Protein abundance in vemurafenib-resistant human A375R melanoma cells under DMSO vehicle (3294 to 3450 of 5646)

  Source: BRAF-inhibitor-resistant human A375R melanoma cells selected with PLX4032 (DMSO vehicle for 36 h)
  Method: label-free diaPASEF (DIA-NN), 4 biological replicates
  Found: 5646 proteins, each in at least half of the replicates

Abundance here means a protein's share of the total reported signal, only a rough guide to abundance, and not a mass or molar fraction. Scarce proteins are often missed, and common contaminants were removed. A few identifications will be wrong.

3294. SMG8	42 ppm
3295. AGO2	42 ppm
3296. YIPF5	42 ppm
3297. POMP	42 ppm
3298. POLR2G	42 ppm
3299. RAD18	42 ppm
3300. GTF2H2/GTF2H2C	42 ppm
3301. COMMD4	42 ppm
3302. STRN	42 ppm
3303. TEX264	42 ppm
3304. PLEKHA5	42 ppm
3305. LRRC40	42 ppm
3306. SMAP2	42 ppm
3307. RAB12	42 ppm
3308. SYF2	42 ppm
3309. PARP4	41 ppm
3310. ILKAP	41 ppm
3311. UQCC1	41 ppm
3312. INTS11	41 ppm
3313. BOD1L1	41 ppm
3314. DBR1	41 ppm
3315. UBR7	41 ppm
3316. WASHC2A	41 ppm
3317. EIF4A2	41 ppm
3318. ATP6AP1	41 ppm
3319. AGTRAP	41 ppm
3320. GMPPA	41 ppm
3321. ZNHIT2	41 ppm
3322. AUP1	41 ppm
3323. AP2A2	41 ppm
3324. ELP2	41 ppm
3325. PTGR2	41 ppm
3326. BAK1	41 ppm
3327. MED30	41 ppm
3328. NR2F6	41 ppm
3329. PHF3	41 ppm
3330. ABCD3	41 ppm
3331. HSPA4L	41 ppm
3332. COQ3	41 ppm
3333. FARP1	41 ppm
3334. RING1	41 ppm
3335. DLGAP4	41 ppm
3336. PPP6R1	41 ppm
3337. DCBLD2	41 ppm
3338. ARL2BP	41 ppm
3339. CTNNBIP1	41 ppm
3340. RBFOX2	41 ppm
3341. MLLT1	41 ppm
3342. CUX1	41 ppm
3343. SNX4	41 ppm
3344. HLA-DQA1	41 ppm
3345. BRD3	41 ppm
3346. POLD3	41 ppm
3347. SCPEP1	41 ppm
3348. PREPL	41 ppm
3349. OS9	41 ppm
3350. TSEN15	40 ppm
3351. MAP2K4	40 ppm
3352. RIN1	40 ppm
3353. ORC4	40 ppm
3354. RBM6	40 ppm
3355. DAGLB	40 ppm
3356. RASA1	40 ppm
3357. HPDL	40 ppm
3358. PRKAB1	40 ppm
3359. MRPS25	40 ppm
3360. TIMM8B	40 ppm
3361. BRCC3	40 ppm
3362. EPS15	40 ppm
3363. RALB	40 ppm
3364. RNF214	40 ppm
3365. RAB9A	40 ppm
3366. DNPH1	40 ppm
3367. IBA57	40 ppm
3368. DENND4C	40 ppm
3369. WASH6P	40 ppm
3370. ZC3HC1	40 ppm
3371. DCP1A	40 ppm
3372. PHF6	40 ppm
3373. CCNT1	40 ppm
3374. AURKB	40 ppm
3375. MTERF3	40 ppm
3376. SERPINA3	40 ppm
3377. WDR11	40 ppm
3378. UFL1	40 ppm
3379. DPH1	40 ppm
3380. PODXL	40 ppm
3381. FYTTD1	40 ppm
3382. EPHX1	40 ppm
3383. DDX28	40 ppm
3384. STX6	40 ppm
3385. BCAM	40 ppm
3386. SMPD4	40 ppm
3387. DOCK5	40 ppm
3388. SLC30A9	40 ppm
3389. TSR3	40 ppm
3390. KCNN4	40 ppm
3391. SLC25A12	40 ppm
3392. MACROD1	40 ppm
3393. NUDT16	40 ppm
3394. PHF10	40 ppm
3395. TERF2	40 ppm
3396. ACYP1	40 ppm
3397. GTF3C4	40 ppm
3398. DCTN5	40 ppm
3399. ARMT1	40 ppm
3400. EIF1AD	40 ppm
3401. GCDH	40 ppm
3402. TRMT11	40 ppm
3403. NOP53	40 ppm
3404. ATG7	40 ppm
3405. SORBS3	40 ppm
3406. PALM2AKAP2	40 ppm
3407. COX19	40 ppm
3408. RIOX1	39 ppm
3409. GALNT1	39 ppm
3410. ERC1	39 ppm
3411. PRKAR2B	39 ppm
3412. TACC2	39 ppm
3413. UBE3C	39 ppm
3414. YPEL5	39 ppm
3415. CLCN7	39 ppm
3416. MYO9B	39 ppm
3417. INPPL1	39 ppm
3418. LYPLAL1	39 ppm
3419. GTPBP10	39 ppm
3420. STAM	39 ppm
3421. TMEM205	39 ppm
3422. COMMD7	39 ppm
3423. SDF4	39 ppm
3424. DHX29	39 ppm
3425. PLD3	39 ppm
3426. SCAF4	39 ppm
3427. INTS13	39 ppm
3428. CBR3	39 ppm
3429. DUSP3	39 ppm
3430. KAT8	39 ppm
3431. DDRGK1	39 ppm
3432. COMMD3	39 ppm
3433. BUD13	39 ppm
3434. BCL10	39 ppm
3435. BAZ2A	39 ppm
3436. KCMF1	39 ppm
3437. FTSJ1	39 ppm
3438. MIEN1	39 ppm
3439. POLR1E	39 ppm
3440. RPF1	39 ppm
3441. CADM4	39 ppm
3442. CDC34	39 ppm
3443. LNPK	39 ppm
3444. CETN3	39 ppm
3445. FLVCR1	39 ppm
3446. CTSL	39 ppm
3447. TACC3	39 ppm
3448. DDX10	39 ppm
3449. MRPS15	39 ppm
3450. ORC5	39 ppm